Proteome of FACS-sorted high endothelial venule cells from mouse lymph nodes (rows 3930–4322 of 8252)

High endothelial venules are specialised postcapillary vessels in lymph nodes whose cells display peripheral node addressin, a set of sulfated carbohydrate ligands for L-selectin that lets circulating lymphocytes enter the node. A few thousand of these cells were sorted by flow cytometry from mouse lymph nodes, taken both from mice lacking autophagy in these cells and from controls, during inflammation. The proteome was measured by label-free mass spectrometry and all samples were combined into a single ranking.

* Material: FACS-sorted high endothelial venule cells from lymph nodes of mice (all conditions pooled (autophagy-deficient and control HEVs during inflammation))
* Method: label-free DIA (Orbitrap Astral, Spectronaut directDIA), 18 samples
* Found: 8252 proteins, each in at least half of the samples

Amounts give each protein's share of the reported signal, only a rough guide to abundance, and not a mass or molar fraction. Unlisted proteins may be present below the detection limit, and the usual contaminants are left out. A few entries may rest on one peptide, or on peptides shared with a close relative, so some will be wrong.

Cdk4 (Cyclin-dependent kinase 4): 14 ppm; Cic (Protein capicua homolog): 14 ppm; Psmd10 (26S proteasome non-ATPase regulatory subunit 10): 14 ppm; Pole3 (DNA polymerase epsilon subunit 3): 14 ppm; Parn (Poly(A)-specific ribonuclease PARN): 14 ppm; Pgs1 (CDP-diacylglycerol--glycerol-3-phosphate 3-phosphatidyltransferase, mitochondrial): 14 ppm; IntS13 (Integrator complex subunit 13): 14 ppm; Krt18 (Keratin, type I cytoskeletal 18): 14 ppm; Trafd1 (TRAF-type zinc finger domain-containing protein 1): 14 ppm; Igfbp4 (Insulin-like growth factor-binding protein 4): 14 ppm; Sbf1 (Myotubularin-related protein 5): 14 ppm; Col1a2 (Collagen alpha-2(I) chain): 14 ppm.
Renbp (N-acylglucosamine 2-epimerase): 14 ppm; Mpo (Myeloperoxidase): 14 ppm; Fam20b (Glycosaminoglycan xylosylkinase): 14 ppm; Gsdma (Gasdermin-A): 14 ppm; Rilpl1 (RILP-like protein 1): 14 ppm; Ap1s1 (AP-1 complex subunit sigma-1A): 14 ppm; Polr3b (DNA-directed RNA polymerase III subunit RPC2): 14 ppm; Phldb2 (Pleckstrin homology-like domain family B member 2): 14 ppm; Rp2 (Protein XRP2): 14 ppm; Rbm4/Rbm4b (RNA-binding protein 4): 14 ppm; Cpb2 (Carboxypeptidase B2): 14 ppm; Aldh1l1 (Cytosolic 10-formyltetrahydrofolate dehydrogenase): 14 ppm.
Fdx2 (Ferredoxin-2, mitochondrial): 14 ppm; Smim12 (Small integral membrane protein 12): 14 ppm; Nfatc1 (Nuclear factor of activated T-cells, cytoplasmic 1): 14 ppm; Cdk13 (Cyclin-dependent kinase 13): 14 ppm; Septin1 (Septin-1): 14 ppm; Rasa1 (RAS p21 protein activator 1): 14 ppm; Ints2 (Integrator complex subunit 2): 14 ppm; Prkd3 (Serine/threonine-protein kinase D3): 14 ppm; Umps (Uridine 5'-monophosphate synthase): 14 ppm; Ppwd1 (Peptidylprolyl isomerase domain and WD repeat-containing protein 1): 14 ppm; Tnfsf10 (Tumor necrosis factor ligand superfamily member 10): 14 ppm; Cd1d1 (Antigen-presenting glycoprotein CD1d1): 14 ppm.
Nkapd1 (NKAP domain containing 1): 14 ppm; Ap1s2 (AP-1 complex subunit sigma-2): 14 ppm; Cox20 (Cytochrome c oxidase assembly protein COX20, mitochondrial): 14 ppm; Lrrfip2 (Leucine-rich repeat flightless-interacting protein 2): 14 ppm; Ccdc9 (Coiled-coil domain-containing protein 9): 14 ppm; Clybl (Citramalyl-CoA lyase, mitochondrial): 14 ppm; Trim21 (E3 ubiquitin-protein ligase TRIM21): 14 ppm; Mrpl14 (Large ribosomal subunit protein uL14m): 14 ppm; Acbd5 (Acyl-CoA-binding domain-containing protein 5): 14 ppm; Mbd3 (Methyl-CpG-binding domain protein 3): 14 ppm; Ear6 (Ear6 protein): 14 ppm; Sec11c (Signal peptidase complex catalytic subunit SEC11C): 14 ppm.
Nt5c3a (Cytosolic 5'-nucleotidase 3A): 14 ppm; Gc (Vitamin D-binding protein): 14 ppm; Bop1 (Ribosome biogenesis protein BOP1): 14 ppm; Igkv6-17 (Immunoglobulin kappa chain variable 6-17): 14 ppm; Rab33b (Ras-related protein Rab-33B): 14 ppm; Spats2 (Spermatogenesis-associated serine-rich protein 2): 14 ppm; Mrpl44 (Large ribosomal subunit protein mL44): 14 ppm; Mrpl38 (Large ribosomal subunit protein mL38): 14 ppm; Cstf1 (Cleavage stimulation factor subunit 1): 14 ppm; Dimt1 (Dimethyladenosine transferase): 14 ppm; Alg1 (Chitobiosyldiphosphodolichol beta-mannosyltransferase): 14 ppm; Eif2b5 (Translation initiation factor eIF2B subunit epsilon): 14 ppm.
H2-T23 (H-2 class I histocompatibility antigen, D-37 alpha chain): 14 ppm; Bckdhb (2-oxoisovalerate dehydrogenase subunit beta, mitochondrial): 14 ppm; Itprid2 (Protein ITPRID2): 14 ppm; Gpr107 (Protein GPR107): 14 ppm; Mre11 (Double-strand break repair protein MRE11): 14 ppm; Washc3 (WASH complex subunit 3): 14 ppm; Cpped1 (Serine/threonine-protein phosphatase CPPED1): 14 ppm; Il1rap (Interleukin-1 receptor accessory protein): 14 ppm; Mpzl1 (Myelin protein zero-like protein 1): 14 ppm; Pus1 (Pseudouridylate synthase 1 homolog): 14 ppm; Cog2 (Conserved oligomeric Golgi complex subunit 2): 14 ppm; Emc3 (ER membrane protein complex subunit 3): 14 ppm.
Adarb1 (Double-stranded RNA-specific editase 1): 14 ppm; Trex1 (Three-prime repair exonuclease 1): 14 ppm; Hmgn3 (High mobility group nucleosome-binding domain-containing protein 3): 14 ppm; Lrba (Lipopolysaccharide-responsive and beige-like anchor protein): 14 ppm; Emg1 (Ribosomal RNA small subunit methyltransferase NEP1): 14 ppm; Casp3 (Caspase-3): 14 ppm; Eef1e1 (Eukaryotic translation elongation factor 1 epsilon-1): 14 ppm; Epb42 (Protein 4.2): 14 ppm; Ppp1r10 (Serine/threonine-protein phosphatase 1 regulatory subunit 10): 14 ppm; Trim12c (Tripartite motif-containing 12C): 14 ppm; Gcc1 (GRIP and coiled-coil domain-containing protein 1): 14 ppm; Pdzd8 (PDZ domain-containing protein 8): 14 ppm.
Timm17b (Mitochondrial import inner membrane translocase subunit Tim17-B): 14 ppm; Zw10 (Centromere/kinetochore protein zw10 homolog): 14 ppm; Wdr26 (WD repeat-containing protein 26): 14 ppm; Abr (Active breakpoint cluster region-related protein): 14 ppm; Arfrp1 (ADP-ribosylation factor-related protein 1): 14 ppm; Arb2a (Cotranscriptional regulator ARB2A): 14 ppm; C1qtnf3 (Complement C1q tumor necrosis factor-related protein 3): 14 ppm; Rab3il1 (Guanine nucleotide exchange factor for Rab-3A): 14 ppm; Pip4p1 (Type 1 phosphatidylinositol 4,5-bisphosphate 4-phosphatase): 14 ppm; Maff (Transcription factor MafF): 14 ppm; Nr2f2 (COUP transcription factor 2): 14 ppm; Map1b (Microtubule-associated protein 1B): 14 ppm.
Mzt1 (Mitotic-spindle organizing protein 1): 14 ppm; Anapc2 (Anaphase-promoting complex subunit 2): 14 ppm; Bckdk (Branched-chain alpha-ketoacid dehydrogenase kinase): 14 ppm; Msantd2 (Myb/SANT-like DNA-binding domain-containing protein 2): 14 ppm; Maea (E3 ubiquitin-protein transferase MAEA): 14 ppm; Mob1a (MOB kinase activator 1A): 14 ppm; Rbm28 (RNA-binding protein 28): 14 ppm; Rsf1 (Remodeling and spacing factor 1): 14 ppm; Bloc1s5 (Biogenesis of lysosome-related organelles complex 1 subunit 5): 13 ppm; Hacd2 (Very-long-chain (3R)-3-hydroxyacyl-CoA dehydratase 2): 13 ppm; Elp2 (Elongator complex protein 2): 13 ppm; Adss1 (Adenylosuccinate synthetase isozyme 1): 13 ppm.
G6pc3 (Glucose-6-phosphatase 3): 13 ppm; Phax (Phosphorylated adapter RNA export protein): 13 ppm; Gmeb2 (Glucocorticoid modulatory element-binding protein 2): 13 ppm; Tbc1d10b (TBC1 domain family member 10B): 13 ppm; Suds3 (Sin3 histone deacetylase corepressor complex component SDS3): 13 ppm; Wdr77 (Methylosome protein WDR77): 13 ppm; Eno3 (Beta-enolase): 13 ppm; Nxn (Nucleoredoxin): 13 ppm; Tns3 (Tensin-3): 13 ppm; Washc4 (WASH complex subunit 4): 13 ppm; Ssr2 (Translocon-associated protein subunit beta): 13 ppm; Lox (Protein-lysine 6-oxidase): 13 ppm.
Smpdl3a (Cyclic GMP-AMP phosphodiesterase SMPDL3A): 13 ppm; St3gal1 (CMP-N-acetylneuraminate-beta-galactosamide-alpha-2,3-sialyltransferase 1): 13 ppm; Trrap (Transformation/transcription domain-associated protein): 13 ppm; Ptk7 (Inactive tyrosine-protein kinase 7): 13 ppm; Phf6 (PHD finger protein 6): 13 ppm; Elp3 (Elongator complex protein 3): 13 ppm; Agap3 (Arf-GAP with GTPase, ANK repeat and PH domain-containing protein 3): 13 ppm; Abca3 (Phospholipid-transporting ATPase ABCA3): 13 ppm; Ssx2ip (Afadin- and alpha-actinin-binding protein): 13 ppm; Mmtag2 (Multiple myeloma tumor-associated protein 2 homolog): 13 ppm; Timm10b (Mitochondrial import inner membrane translocase subunit Tim10 B): 13 ppm; Rab24 (Ras-related protein Rab-24): 13 ppm.
Ephx2 (Bifunctional epoxide hydrolase 2): 13 ppm; Egfl7 (Epidermal growth factor-like protein 7): 13 ppm; Il1r1 (Interleukin-1 receptor type 1): 13 ppm; Ciao2b (Cytosolic iron-sulfur assembly component 2B): 13 ppm; Cd63 (CD63 antigen): 13 ppm; Bola3 (BolA-like protein 3): 13 ppm; Eml3 (Echinoderm microtubule-associated protein-like 3): 13 ppm; Akap12 (A-kinase anchor protein 12): 13 ppm; C1galt1 (Glycoprotein-N-acetylgalactosamine 3-beta-galactosyltransferase 1): 13 ppm; Zmiz1 (Zinc finger MIZ domain-containing protein 1): 13 ppm; Cd99 (CD99 antigen): 13 ppm; Pgm5 (Phosphoglucomutase-like protein 5): 13 ppm.
Dst (Dystonin): 13 ppm; Grk6 (G protein-coupled receptor kinase 6): 13 ppm; Cdk2 (Cyclin-dependent kinase 2): 13 ppm; Gde1 (Glycerophosphodiester phosphodiesterase 1): 13 ppm; Las1l (Ribosomal biogenesis protein LAS1L): 13 ppm; Brd3 (Bromodomain-containing protein 3): 13 ppm; Wdr11 (WD repeat-containing protein 11): 13 ppm; Pygl (Glycogen phosphorylase, liver form): 13 ppm; Ca5b (Carbonic anhydrase 5B, mitochondrial): 13 ppm; Stam (Signal transducing adapter molecule 1): 13 ppm; Malt1 (Mucosa-associated lymphoid tissue lymphoma translocation protein 1 homolog): 13 ppm; Fbxo7 (F-box only protein 7): 13 ppm.
Spta1 (Spectrin alpha chain, erythrocytic 1): 13 ppm; Shoc2 (Leucine-rich repeat protein SHOC-2): 13 ppm; Hmg20a (High mobility group protein 20A): 13 ppm; Relb (Transcription factor RelB): 13 ppm; Necap1 (Adaptin ear-binding coat-associated protein 1): 13 ppm; Sppl2a (Signal peptide peptidase-like 2A): 13 ppm; Rrp15 (RRP15-like protein): 13 ppm; Uba5 (Ubiquitin-like modifier-activating enzyme 5): 13 ppm; Cfap20 (Cilia- and flagella-associated protein 20): 13 ppm; Dnttip1 (Deoxynucleotidyltransferase terminal-interacting protein 1): 13 ppm; Mpi (Mannose-6-phosphate isomerase): 13 ppm; Ly6d (Lymphocyte antigen 6D): 13 ppm.
Yif1b (Protein YIF1B): 13 ppm; Ubap2 (Ubiquitin-associated protein 2): 13 ppm; Tcf4 (Transcription factor 4): 13 ppm; Znf622 (Cytoplasmic 60S subunit biogenesis factor ZNF622): 13 ppm; Vps51 (Vacuolar protein sorting-associated protein 51 homolog): 13 ppm; Suox (Sulfite oxidase, mitochondrial): 13 ppm; Cbl (E3 ubiquitin-protein ligase CBL): 13 ppm; Ube2h (Ubiquitin-conjugating enzyme E2 H): 13 ppm; Dap (Death-associated protein 1): 13 ppm; Utp3 (Something about silencing protein 10): 13 ppm; Pts (6-pyruvoyl tetrahydrobiopterin synthase): 13 ppm; Mtss1 (Protein MTSS 1): 13 ppm.
D8Ertd738e (Leydig cell tumor 10 kDa protein homolog): 13 ppm; Epc2 (Enhancer of polycomb homolog 2): 13 ppm; Cisd3 (CDGSH iron-sulfur domain-containing protein 3, mitochondrial): 13 ppm; Rrp1 (Ribosomal RNA processing protein 1 homolog A): 13 ppm; Elp1 (Elongator complex protein 1): 13 ppm; Cd59a (CD59A glycoprotein): 13 ppm; Pcbd1 (Pterin-4-alpha-carbinolamine dehydratase): 13 ppm; Rsrc2 (Arginine/serine-rich coiled-coil protein 2): 13 ppm; Ppif (Peptidyl-prolyl cis-trans isomerase F, mitochondrial): 13 ppm; Ppm1h (Protein phosphatase 1H): 13 ppm; Pcmtd1 (Protein-L-isoaspartate O-methyltransferase domain-containing protein 1): 13 ppm; Ccdc102a (Coiled-coil domain-containing protein 102A): 13 ppm.
Tssc4 (U5 small nuclear ribonucleoprotein TSSC4): 13 ppm; Znfx1 (NFX1-type zinc finger-containing protein 1): 13 ppm; Mical1 ([F-actin]-monooxygenase MICAL1): 13 ppm; Ppp1r11 (E3 ubiquitin-protein ligase PPP1R11): 13 ppm; Nudt14 (Uridine diphosphate glucose pyrophosphatase NUDT14): 13 ppm; Dhrs11 (Dehydrogenase/reductase SDR family member 11): 13 ppm; Xrcc1 (DNA repair protein XRCC1): 13 ppm; Q91WE4 (UPF0729 protein C18orf32 homolog): 13 ppm; Ifit2 (Interferon-induced protein with tetratricopeptide repeats 2): 13 ppm; Spg21 (Maspardin): 13 ppm; Skic3 (Superkiller complex protein 3): 13 ppm; Helz2 (3'-5' exoribonuclease HELZ2): 13 ppm.
Txnl4a (Thioredoxin-like protein 4A): 13 ppm; Vps33b (Vacuolar protein sorting-associated protein 33B): 13 ppm; Rbm26 (RNA-binding protein 26): 13 ppm; Cwf19l1 (CWF19-like protein 1): 13 ppm; Abcd4 (Lysosomal cobalamin transporter ABCD4): 13 ppm; Il3ra (Interleukin-3 receptor subunit alpha): 13 ppm; Anapc13 (Anaphase-promoting complex subunit 13): 13 ppm; Fhl3 (Four and a half LIM domains protein 3): 13 ppm; Fam114a1 (Protein Noxp20): 13 ppm; Slc9a1 (Sodium/hydrogen exchanger 1): 13 ppm; Sirt5 (NAD-dependent protein deacylase sirtuin-5, mitochondrial): 13 ppm; Gnpda1 (Glucosamine-6-phosphate deaminase 1): 13 ppm.
Asap1 (Arf-GAP with SH3 domain, ANK repeat and PH domain-containing protein 1): 13 ppm; Bccip (BRCA2 and CDKN1A-interacting protein): 13 ppm; Atl2 (Atlastin-2): 13 ppm; Ints5 (Integrator complex subunit 5): 13 ppm; Rabggta (Geranylgeranyl transferase type-2 subunit alpha): 13 ppm; Taf6 (Transcription initiation factor TFIID subunit 6): 13 ppm; Larp1 (La-related protein 1): 13 ppm; Qpctl (Glutaminyl-peptide cyclotransferase-like protein): 13 ppm; Commd6 (COMM domain-containing protein 6): 13 ppm; Med29 (Mediator of RNA polymerase II transcription subunit 29): 13 ppm; Ttc1 (Tetratricopeptide repeat protein 1): 13 ppm; Limd2 (LIM domain-containing protein 2): 13 ppm.
Usp19 (Ubiquitin carboxyl-terminal hydrolase 19): 13 ppm; Fas (Tumor necrosis factor receptor superfamily member 6): 13 ppm; Ublcp1 (Ubiquitin-like domain-containing CTD phosphatase 1): 13 ppm; Dstyk (Dual serine/threonine and tyrosine protein kinase): 13 ppm; Efr3a (Protein EFR3 homolog A): 13 ppm; Ptcd3 (Small ribosomal subunit protein mS39): 13 ppm; Stap2 (Signal-transducing adaptor protein 2): 13 ppm; Pianp (PILR alpha-associated neural protein): 13 ppm; Spns2 (Sphingosine-1-phosphate transporter SPNS2): 13 ppm; Skic2 (Superkiller complex protein 2): 13 ppm; Itga2b (Integrin alpha-IIb): 13 ppm; Baiap2 (BAR/IMD domain-containing adapter protein 2): 13 ppm.
Sfxn5 (Sideroflexin-5): 13 ppm; Pank4 (4'-phosphopantetheine phosphatase): 13 ppm; Adar (Double-stranded RNA-specific adenosine deaminase): 13 ppm; Ctdp1 (RNA polymerase II subunit A C-terminal domain phosphatase): 13 ppm; Oga (Protein O-GlcNAcase): 13 ppm; Slc35f6 (Solute carrier family 35 member F6): 13 ppm; Slc6a6 (Sodium- and chloride-dependent taurine transporter): 13 ppm; Tmem209 (Transmembrane protein 209): 13 ppm; Sephs2 (Selenide, water dikinase 2): 13 ppm; Samd9l (Sterile alpha motif domain-containing protein 9-like): 13 ppm; Arl6ip6 (ADP-ribosylation factor-like protein 6-interacting protein 6): 13 ppm; Akap1 (A-kinase anchor protein 1, mitochondrial): 13 ppm.
Mrps33 (Small ribosomal subunit protein mS33): 13 ppm; Mbd1 (Methyl-CpG-binding domain protein 1): 13 ppm; Ltbp4 (Latent-transforming growth factor beta-binding protein 4): 13 ppm; Mif4gd (MIF4G domain-containing protein): 13 ppm; Tut7 (Terminal uridylyltransferase 7): 13 ppm; Mrpl13 (Large ribosomal subunit protein uL13m): 13 ppm; Polb (DNA polymerase beta): 13 ppm; Gabarap (Gamma-aminobutyric acid receptor-associated protein): 12 ppm; Gnl3 (Guanine nucleotide-binding protein-like 3): 12 ppm; Rufy3 (Protein RUFY3): 12 ppm; Tbrg4 (FAST kinase domain-containing protein 4): 12 ppm; Zdhhc17 (Palmitoyltransferase ZDHHC17): 12 ppm.
P3h1 (Prolyl 3-hydroxylase 1): 12 ppm; Ube2g1 (Ubiquitin-conjugating enzyme E2 G1): 12 ppm; Col9a1 (Collagen alpha-1(IX) chain): 12 ppm; Pros1 (Vitamin K-dependent protein S): 12 ppm; Vtn (Vitronectin): 12 ppm; Mcmbp (Mini-chromosome maintenance complex-binding protein): 12 ppm; Bcl10 (B-cell lymphoma/leukemia 10): 12 ppm; Nup37 (Nucleoporin Nup37): 12 ppm; Morf4l2 (Mortality factor 4-like protein 2): 12 ppm; Tmem106b (Transmembrane protein 106B): 12 ppm; Utp20 (Small subunit processome component 20 homolog): 12 ppm; Dpy19l1 (Protein C-mannosyl-transferase DPY19L1): 12 ppm.
Sra1 (Steroid receptor RNA activator 1): 12 ppm; Slain2 (SLAIN motif-containing protein 2): 12 ppm; Hectd3 (E3 ubiquitin-protein ligase HECTD3): 12 ppm; Arfgef2 (Brefeldin A-inhibited guanine nucleotide-exchange protein 2): 12 ppm; Mcat (Malonyl-CoA-acyl carrier protein transacylase, mitochondrial): 12 ppm; Acsf3 (Malonate--CoA ligase ACSF3, mitochondrial): 12 ppm; Oard1 (ADP-ribose glycohydrolase OARD1): 12 ppm; Prpsap1 (Phosphoribosyl pyrophosphate synthase-associated protein 1): 12 ppm; Stam2 (Signal transducing adapter molecule 2): 12 ppm; Mrps26 (Small ribosomal subunit protein mS26): 12 ppm; Ube2j1 (Ubiquitin-conjugating enzyme E2 J1): 12 ppm; Aplp2 (Amyloid beta precursor like protein 2): 12 ppm.
Gtf3c3 (General transcription factor IIIC, polypeptide 3): 12 ppm; Trip11 (Thyroid hormone receptor interactor 11): 12 ppm; Mrps22 (Small ribosomal subunit protein mS22): 12 ppm; Scaf11 (SR-related CTD-associated factor 11): 12 ppm; Taok2 (Serine/threonine-protein kinase TAO2): 12 ppm; Pick1 (PRKCA-binding protein): 12 ppm; Eepd1 (Endonuclease/exonuclease/phosphatase family domain-containing protein 1): 12 ppm; Ufsp2 (Ufm1-specific protease 2): 12 ppm; Atp11a (Phospholipid-transporting ATPase IH): 12 ppm; Riox1 (Ribosomal oxygenase 1): 12 ppm; Ccdc126 (Coiled-coil domain-containing protein 126): 12 ppm; Mocs1 (Molybdenum cofactor biosynthesis protein 1): 12 ppm.
Ppp4r2 (Serine/threonine-protein phosphatase 4 regulatory subunit 2): 12 ppm; Arfgap3 (ADP-ribosylation factor GTPase-activating protein 3): 12 ppm; Rfc3 (Replication factor C subunit 3): 12 ppm; Stk38 (Serine/threonine-protein kinase 38): 12 ppm; Mtfr1l (Mitochondrial fission regulator 1-like): 12 ppm; Dda1 (DET1- and DDB1-associated protein 1): 12 ppm; Steep1 (STING ER exit protein): 12 ppm; Rbbp6 (E3 ubiquitin-protein ligase RBBP6): 12 ppm; Plekha2 (Pleckstrin homology domain-containing family A member 2): 12 ppm; Fez2 (Fasciculation and elongation protein zeta-2): 12 ppm; Ltf (Lactotransferrin): 12 ppm; Mrc1 (Macrophage mannose receptor 1): 12 ppm.
Surf1 (Surfeit locus protein 1): 12 ppm; Ybx3 (Y-box-binding protein 3): 12 ppm; Ubp1 (Upstream-binding protein 1): 12 ppm; Borcs5 (BLOC-1-related complex subunit 5): 12 ppm; Mrps31 (Small ribosomal subunit protein mS31): 12 ppm; C2cd2l (Phospholipid transfer protein C2CD2L): 12 ppm; Atp2c1 (Calcium-transporting ATPase type 2C member 1): 12 ppm; Gle1 (mRNA export factor GLE1): 12 ppm; Mrfap1 (MORF4 family-associated protein 1): 12 ppm; Chchd5 (Coiled-coil-helix-coiled-coil-helix domain-containing protein 5): 12 ppm; Tbc1d17 (TBC1 domain family member 17): 12 ppm; Sox18 (Transcription factor SOX-18): 12 ppm.
Smug1 (Single-strand selective monofunctional uracil DNA glycosylase): 12 ppm; Rell1 (RELT-like protein 1): 12 ppm; Rnf40 (E3 ubiquitin-protein ligase BRE1B): 12 ppm; Apbb2 (Amyloid beta precursor protein binding family B member 2): 12 ppm; Dmap1 (DNA methyltransferase 1-associated protein 1): 12 ppm; Slc35a3 (UDP-N-acetylglucosamine transporter): 12 ppm; Afap1 (Actin filament-associated protein 1): 12 ppm; Zc3h7b (Zinc finger CCCH type containing 7B): 12 ppm; Rab5if (GEL complex subunit OPTI): 12 ppm; Nrbp1 (Nuclear receptor-binding protein): 12 ppm; Chid1 (Chitinase domain-containing protein 1): 12 ppm; Hectd1 (E3 ubiquitin-protein ligase HECTD1): 12 ppm.
Usp48 (Ubiquitin carboxyl-terminal hydrolase 48): 12 ppm; Zmat2 (Zinc finger matrin-type protein 2): 12 ppm; Stk4 (Serine/threonine-protein kinase 4): 12 ppm; Mrps2 (Small ribosomal subunit protein uS2m): 12 ppm; Rbm27 (RNA-binding protein 27): 12 ppm; Ptpn2 (Tyrosine-protein phosphatase non-receptor type 2): 12 ppm; Glt28d2 (N-acetylglucosaminyldiphosphodolichol N-acetylglucosaminyltransferase): 12 ppm; Msh2 (DNA mismatch repair protein Msh2): 12 ppm; Anapc5 (Anaphase-promoting complex subunit 5): 12 ppm; Htatip2 (Protein HTATIP2): 12 ppm; Galns (N-acetylgalactosamine-6-sulfatase): 12 ppm; Poglut2 (Protein O-glucosyltransferase 2): 12 ppm.
Ccdc85b (Coiled-coil domain-containing protein 85B): 12 ppm; Hid1 (Protein HID1): 12 ppm; Dnajb12 (DnaJ homolog subfamily B member 12): 12 ppm; Exog (Nuclease EXOG, mitochondrial): 12 ppm; Krr1 (KRR1 small subunit processome component homolog): 12 ppm; Dock10 (Dedicator of cytokinesis protein 10): 12 ppm; Prxl2b (Prostamide/prostaglandin F synthase): 12 ppm; Pcid2 (PCI domain-containing protein 2): 12 ppm; Osgep (tRNA N6-adenosine threonylcarbamoyltransferase): 12 ppm; Taf12 (Transcription initiation factor TFIID subunit 12): 12 ppm; Zfp788 (Zinc finger protein 788): 12 ppm; Tbc1d2b (TBC1 domain family member 2B): 12 ppm.
Gstm5 (Glutathione S-transferase Mu 5): 12 ppm; Phip (PH-interacting protein): 12 ppm; Sema4c (Semaphorin-4C): 12 ppm; Rplp1 (Large ribosomal subunit protein P1): 12 ppm; Tubgcp2 (Gamma-tubulin complex component 2): 12 ppm; Pom121 (Nuclear envelope pore membrane protein POM 121): 12 ppm; B3GNT2 (N-acetyllactosaminide beta-1,3-N-acetylglucosaminyltransferase 2): 12 ppm; Abhd17a (Alpha/beta hydrolase domain-containing protein 17A): 12 ppm; Vrk2 (Serine/threonine-protein kinase VRK2): 12 ppm; Scaf1 (Splicing factor, arginine/serine-rich 19): 12 ppm; Atxn10 (Ataxin-10): 12 ppm; Ppp1r13l (RelA-associated inhibitor): 12 ppm.
Ints4 (Integrator complex subunit 4): 12 ppm; Sardh (Sarcosine dehydrogenase, mitochondrial): 12 ppm; Htt (Huntingtin): 12 ppm; Klf13 (Krueppel-like factor 13): 12 ppm; Wapl (Wings apart-like protein homolog): 12 ppm; Ndst1 (Bifunctional heparan sulfate N-deacetylase/N-sulfotransferase 1): 12 ppm; Ghdc (GH3 domain-containing protein): 12 ppm; Clpx (ATP-dependent clpX-like chaperone, mitochondrial): 12 ppm; Fam107b (Protein FAM107B): 12 ppm; Mtmr6 (Phosphatidylinositol-3,5-bisphosphate 3-phosphatase MTMR6): 12 ppm; Cluh (Clustered mitochondria protein homolog): 12 ppm; Txndc15 (Thioredoxin domain-containing protein 15): 12 ppm.
Dnajc5 (DnaJ homolog subfamily C member 5): 12 ppm; Sugp1 (SURP and G-patch domain-containing protein 1): 12 ppm; Keap1 (Kelch-like ECH-associated protein 1): 12 ppm; Tmem41a (Transmembrane protein 41A): 12 ppm; Mzb1 (Marginal zone B- and B1-cell-specific protein): 12 ppm; Ar (Androgen receptor): 12 ppm; Lgalsl (Galectin-related protein): 12 ppm; Mbnl1 (Muscleblind-like protein 1): 12 ppm; Stau1 (Double-stranded RNA-binding protein Staufen homolog 1): 12 ppm.